# Arabidopsis thaliana Ras-related protein RABA1f (RABA1F)

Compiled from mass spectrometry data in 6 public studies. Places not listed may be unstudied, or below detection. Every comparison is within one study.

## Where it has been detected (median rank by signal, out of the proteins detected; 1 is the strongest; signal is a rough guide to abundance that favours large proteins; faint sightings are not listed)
shoot	rank 2300 of 3700 (1 study)
leaf	rank 2500 of 3700 (1 study)
seed	rank 3800 of 7800 (1 study)
root	rank 3300 of 4800 (1 study)

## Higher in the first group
nitrogen starvation vs control with nitrogen, in atg5 knockout [Arabidopsis thaliana plants]: 1.6× (n=4)

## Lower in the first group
48 h white light vs 0 h (etiolated) [whole seedlings of Arabidopsis thaliana Col-0 grown 3 days in the dark]: 1.6× (n=3)
72 h white light vs 0 h (etiolated) [whole seedlings of Arabidopsis thaliana Col-0 grown 3 days in the dark]: 2× (n=3)
96 h white light vs 0 h (etiolated) [whole seedlings of Arabidopsis thaliana Col-0 grown 3 days in the dark]: 2× (n=3)

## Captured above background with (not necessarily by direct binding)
SWP73B-YFP pull-down vs YFP-only control [anti-GFP pull-downs from three-week-old Arabidopsis thaliana plants]: 2.3× (n=6)
SWI3D-YFP pull-down vs YFP-only control [anti-GFP pull-downs from three-week-old Arabidopsis thaliana plants]: 2.5× (n=3)